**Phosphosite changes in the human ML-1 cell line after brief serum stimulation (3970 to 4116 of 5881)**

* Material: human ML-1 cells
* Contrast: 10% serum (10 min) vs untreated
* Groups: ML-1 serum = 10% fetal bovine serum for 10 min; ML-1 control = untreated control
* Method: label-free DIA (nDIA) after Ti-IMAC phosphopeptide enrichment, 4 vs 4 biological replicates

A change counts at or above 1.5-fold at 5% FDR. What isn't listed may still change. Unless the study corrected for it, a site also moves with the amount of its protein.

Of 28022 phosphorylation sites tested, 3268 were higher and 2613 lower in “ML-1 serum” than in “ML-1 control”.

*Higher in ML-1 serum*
Gene name,Site,Accession,Protein,Fold change,Replicates agreeing
SEC23IP,S737,Q9Y6Y8,SEC23-interacting protein,2.5x,4/4
PHLDB1,S543,Q86UU1,Pleckstrin homology-like domain family B member 1,2.5x,4/4
SPEG,S2410,Q15772,Striated muscle preferentially expressed protein kinase,2.5x,4/4
PLEKHM2,S532,Q8IWE5,Pleckstrin homology domain-containing family M member 2,2.5x,4/4
TEAD3,S148,Q99594,Transcriptional enhancer factor TEF-5,2.5x,4/4
SSH2,S36,Q76I76,Protein phosphatase Slingshot homolog 2,2.5x,4/4
CACNA1H,T1588,O95180,Voltage-dependent T-type calcium channel subunit alpha-1H,2.5x,4/4
MINDY4,S223,Q4G0A6,Probable ubiquitin carboxyl-terminal hydrolase MINDY-4,2.5x,4/4
CEP170B,S421,Q9Y4F5,Centrosomal protein of 170 kDa protein B,2.5x,4/4
VPS13C,S3753,Q709C8,Intermembrane lipid transfer protein VPS13C,2.5x,4/4
FLNC,S2233,Q14315,Filamin-C,2.5x,4/4
GRAMD2B,S44,Q96HH9,GRAM domain-containing protein 2B,2.5x,4/4
AHNAK,S501,Q09666,Neuroblast differentiation-associated protein AHNAK,2.5x,4/4
SSBP3,T360,Q9BWW4,Single-stranded DNA-binding protein 3,2.5x,4/4
MED24,S862,O75448,Mediator of RNA polymerase II transcription subunit 24,2.5x,4/4
MPLKIP,S93,Q8TAP9,M-phase-specific PLK1-interacting protein,2.5x,4/4
CARMIL1,S1324,Q5VZK9,F-actin-uncapping protein LRRC16A,2.5x,4/4
ZMYM1,S336,Q5SVZ6,Zinc finger MYM-type protein 1,2.5x,4/4
FAT1,S4353,Q14517,Protocadherin Fat 1,2.5x,4/4
TBC1D4,T568,O60343,TBC1 domain family member 4,2.5x,4/4
PFKFB2,S483,O60825,"6-phosphofructo-2-kinase/fructose-2,6-bisphosphatase 2",2.5x,4/4
PPP1R13L,S113,Q8WUF5,RelA-associated inhibitor,2.5x,4/4
EDC4,S855,Q6P2E9,Enhancer of mRNA-decapping protein 4,2.5x,4/4
DAB2IP,S995,Q5VWQ8,Disabled homolog 2-interacting protein,2.5x,4/4
SORBS3,S606,O60504,Vinexin,2.5x,4/4
JUND,S90,P17535,Transcription factor JunD,2.5x,4/4
RAB12,S106,Q6IQ22,Ras-related protein Rab-12,2.5x,4/4
SAMD4B,S592,Q5PRF9,Protein Smaug homolog 2,2.5x,4/4
MON1A,S188,Q86VX9,Vacuolar fusion protein MON1 homolog A,2.5x,4/4
ZNF280D,S104,Q6N043,Zinc finger protein 280D,2.5x,4/4
ARHGAP29,S1144,Q52LW3,Rho GTPase-activating protein 29,2.5x,4/4
PHIP,S674,Q8WWQ0,PH-interacting protein,2.5x,4/4
STOX2,S846,Q9P2F5,Storkhead-box protein 2,2.5x,4/4
PIP5K1A,S475,Q99755,Phosphatidylinositol 4-phosphate 5-kinase type-1 alpha,2.5x,4/4
URI1,T492,O94763,Unconventional prefoldin RPB5 interactor 1,2.5x,4/4
KIF21A,S853,Q7Z4S6,Kinesin-like protein KIF21A,2.5x,4/4
RIF1,S1810,Q5UIP0,Telomere-associated protein RIF1,2.5x,4/4
COL14A1,S1734,Q05707,Collagen alpha-1(XIV) chain,2.5x,4/4
COL14A1,S1728,Q05707,Collagen alpha-1(XIV) chain,2.5x,4/4
RIF1,S1422,Q5UIP0,Telomere-associated protein RIF1,2.5x,4/4
ARHGEF12,S337,Q9NZN5,Rho guanine nucleotide exchange factor 12,2.5x,4/4
APC,S2146,P25054,Adenomatous polyposis coli protein,2.5x,4/4
ARHGEF11,S556,O15085,Rho guanine nucleotide exchange factor 11,2.5x,4/4
CDKN2AIP,S389,Q9NXV6,CDKN2A-interacting protein,2.5x,4/4
L1CAM,S1194,P32004,Neural cell adhesion molecule L1,2.5x,4/4
PNISR,S467,Q8TF01,Arginine/serine-rich protein PNISR,2.5x,4/4
CCS,S267,O14618,Copper chaperone for superoxide dismutase,2.5x,4/4
RAB11B,S42,Q15907,Ras-related protein Rab-11B,2.5x,4/4
BAHCC1,S2075,Q9P281,BAH and coiled-coil domain-containing protein 1,2.5x,4/4
ZNF629,S761,Q9UEG4,Zinc finger protein 629,2.5x,4/4
NFIB,S264,O00712,Nuclear factor 1 B-type,2.5x,4/4
RIPK1,S416,Q13546,Receptor-interacting serine/threonine-protein kinase 1,2.5x,4/4
UIMC1,S627,Q96RL1,BRCA1-A complex subunit RAP80,2.5x,4/4
MARK1,S423,Q9P0L2,Serine/threonine-protein kinase MARK1,2.5x,4/4
RAI14,T297,Q9P0K7,Ankycorbin,2.5x,4/4
PRRC2B,S1153,Q5JSZ5,Protein PRRC2B,2.5x,4/4
TBCE,Y493,Q15813,Tubulin-specific chaperone E,2.5x,4/4
ARHGAP18,T158,Q8N392,Rho GTPase-activating protein 18,2.5x,4/4
EXOC2,S435,Q96KP1,Exocyst complex component 2,2.5x,4/4
ARHGEF5,S1162,Q12774,Rho guanine nucleotide exchange factor 5,2.5x,4/4
NECAP2,S181,Q9NVZ3,Adaptin ear-binding coat-associated protein 2,2.5x,4/4
KANSL3,S773,Q9P2N6,KAT8 regulatory NSL complex subunit 3,2.5x,4/4
PATZ1,S243,Q9HBE1,"POZ-, AT hook-, and zinc finger-containing protein 1",2.5x,4/4
SEMA4B,S813,Q9NPR2,Semaphorin-4B,2.5x,4/4
SRRM2,S1152,Q9UQ35,Serine/arginine repetitive matrix protein 2,2.5x,4/4
PFKFB3,S492,Q16875,"6-phosphofructo-2-kinase/fructose-2,6-bisphosphatase 3",2.5x,4/4
SOCS6,S311,O14544,Suppressor of cytokine signaling 6,2.5x,4/4
PWP1,S485,Q13610,Periodic tryptophan protein 1 homolog,2.5x,4/4
GRB7,S411,Q14451,Growth factor receptor-bound protein 7,2.5x,4/4
PAK2,S42,Q13177,Serine/threonine-protein kinase PAK 2,2.5x,4/4
GPSM1,S569,Q86YR5,G-protein-signaling modulator 1,2.5x,4/4
CCNT1,S340,O60563,Cyclin-T1,2.5x,4/4
PRKD2,S706 and/or T714,Q9BZL6,Serine/threonine-protein kinase D2,2.5x,4/4

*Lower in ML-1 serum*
Gene,Site,Accession,Description,Fold change,Replicates agreeing
HCFC1,S6,P51610,Host cell factor 1,1.9x,4/4
PRAG1,S135,Q86YV5,Inactive tyrosine-protein kinase PRAG1,1.9x,4/4
CRACDL,S910,Q6NV74,CRACD-like protein,1.9x,4/4
NR1D1,S280,P20393,Nuclear receptor subfamily 1 group D member 1,1.9x,4/4
DAB2IP,S978,Q5VWQ8,Disabled homolog 2-interacting protein,1.9x,4/4
GOLGA3,S385,Q08378,Golgin subfamily A member 3,1.9x,4/4
CALD1,S131,Q05682,Caldesmon,1.9x,4/4
ABR,S72,Q12979,Active breakpoint cluster region-related protein,1.9x,4/4
CLASP1,S636,Q7Z460,CLIP-associating protein 1,1.9x,4/4
KLC1,S524,Q07866,Kinesin light chain 1,1.9x,4/4
SLC23A2,S71,Q9UGH3,Solute carrier family 23 member 2,1.9x,4/4
KCNK3,S324,O14649,Potassium channel subfamily K member 3,1.9x,4/4
UBAP2L,T425,Q14157,Ubiquitin-associated protein 2-like,1.9x,4/4
DDX3X,S102,O00571,ATP-dependent RNA helicase DDX3X,1.9x,4/4
HSPA4L,S384,O95757,Heat shock 70 kDa protein 4L,1.9x,4/4
PTPN1,S50,P18031,Tyrosine-protein phosphatase non-receptor type 1,1.9x,4/4
BRPF1,S922,P55201,Peregrin,1.9x,4/4
RC3H2,T805,Q9HBD1,Roquin-2,1.9x,4/4
PDLIM1,S215,O00151,PDZ and LIM domain protein 1,1.9x,4/4
DCP1B,S147,Q8IZD4,mRNA-decapping enzyme 1B,1.9x,4/4
RPS26,S54,P62854,Small ribosomal subunit protein eS26,1.9x,4/4
HNRNPM,S204,P52272,Heterogeneous nuclear ribonucleoprotein M,1.9x,4/4
DSP,S2821,P15924,Desmoplakin,1.9x,4/4
FBRSL1,S790,Q9HCM7,Fibrosin-1-like protein,1.9x,4/4
DDX3X,S606,O00571,ATP-dependent RNA helicase DDX3X,1.9x,4/4
ASCC3,S2195,Q8N3C0,Activating signal cointegrator 1 complex subunit 3,1.9x,4/4
DOCK2,S1731,Q92608,Dedicator of cytokinesis protein 2,1.9x,4/4
CAMSAP1,S563,Q5T5Y3,Calmodulin-regulated spectrin-associated protein 1,1.9x,4/4
NAV3,S1730,Q8IVL0,Neuron navigator 3,1.9x,4/4
PCDHGC3,T788,Q9UN70,Protocadherin gamma-C3,1.9x,4/4
SRRM1,S560 and/or S562,Q8IYB3,Serine/arginine repetitive matrix protein 1,1.9x,4/4
KSR1,S334,Q8IVT5,Kinase suppressor of Ras 1,1.9x,4/4
SYNCRIP,S159,O60506,Heterogeneous nuclear ribonucleoprotein Q,1.9x,4/4
CORO7,S21,P57737,Coronin-7,1.9x,4/4
RBL1,T332,P28749,Retinoblastoma-like protein 1,1.9x,4/4
ARHGEF2,S956,Q92974,Rho guanine nucleotide exchange factor 2,1.9x,4/4
TMEM169,S51,Q96HH4,Transmembrane protein 169,1.9x,4/4
PHLDB1,S1004,Q86UU1,Pleckstrin homology-like domain family B member 1,1.9x,4/4
MYO9B,S1242,Q13459,Unconventional myosin-IXb,1.9x,4/4
HLA-C,S353,P10321,"HLA class I histocompatibility antigen, C alpha chain",1.9x,4/4
ADCY9,S706,O60503,Adenylate cyclase type 9,1.9x,4/4
EPN3,T495,Q9H201,Epsin-3,1.9x,4/4
SORBS2,S248,O94875,Sorbin and SH3 domain-containing protein 2,1.9x,4/4
ATAT1,S315,Q5SQI0,Alpha-tubulin N-acetyltransferase 1,1.9x,4/4
TERF2IP,S154,Q9NYB0,Telomeric repeat-binding factor 2-interacting protein 1,1.9x,4/4
NR1D1,S23,P20393,Nuclear receptor subfamily 1 group D member 1,1.9x,4/4
PPFIA3,S1164,O75145,Liprin-alpha-3,1.9x,4/4
BAG3,T285,O95817,BAG family molecular chaperone regulator 3,1.9x,4/4
BAG3,S289,O95817,BAG family molecular chaperone regulator 3,1.9x,4/4
DOCK7,S1438,Q96N67,Dedicator of cytokinesis protein 7,1.9x,4/4
SRRM2,S783,Q9UQ35,Serine/arginine repetitive matrix protein 2,1.9x,4/4
VAMP3,T18,Q15836,Vesicle-associated membrane protein 3,1.9x,4/4
RASAL2,T620,Q9UJF2,Ras GTPase-activating protein nGAP,1.9x,4/4
AHNAK,S5577,Q09666,Neuroblast differentiation-associated protein AHNAK,1.9x,4/4
MME,S6,P08473,Neprilysin,1.9x,4/4
RBM10,S845,P98175,RNA-binding protein 10,1.9x,4/4
SDC4,T193,P31431,Syndecan-4,1.9x,4/4
SPIRE1,S735,Q08AE8,Protein spire homolog 1,1.9x,4/4
NAA10,S186,P41227,N-alpha-acetyltransferase 10,1.9x,4/4
PDPK1,S25,O15530,3-phosphoinositide-dependent protein kinase 1,1.9x,4/4
BCL9L,S926,Q86UU0,B-cell CLL/lymphoma 9-like protein,1.9x,4/4
IRAK1,S556,P51617,Interleukin-1 receptor-associated kinase 1,1.9x,4/4
MSL3,S400,Q8N5Y2,MSL complex subunit 3,1.9x,4/4
WIPF2,S235,Q8TF74,WAS/WASL-interacting protein family member 2,1.9x,4/4
RAB12,S21,Q6IQ22,Ras-related protein Rab-12,1.9x,4/4
INPP5F,S878,Q9Y2H2,Phosphatidylinositide phosphatase SAC2,1.9x,4/4
KCTD14,S23,Q9BQ13,BTB/POZ domain-containing protein KCTD14,1.9x,4/4
PLEKHG1,S998,Q9ULL1,Pleckstrin homology domain-containing family G member 1,1.9x,4/4
AKAP12,T608,Q02952,A-kinase anchor protein 12,1.9x,4/4
TUBB3,T219,Q13509,Tubulin beta-3 chain,1.9x,4/4
CARMIL2,S1315,Q6F5E8,"Capping protein, Arp2/3 and myosin-I linker protein 2",1.9x,4/4
SBDS,S2,Q9Y3A5,Ribosome maturation protein SBDS,1.9x,4/4
PTPN13,S301,Q12923,Tyrosine-protein phosphatase non-receptor type 13,1.9x,4/4
NAV2,S1191,Q8IVL1,Neuron navigator 2,1.9x,4/4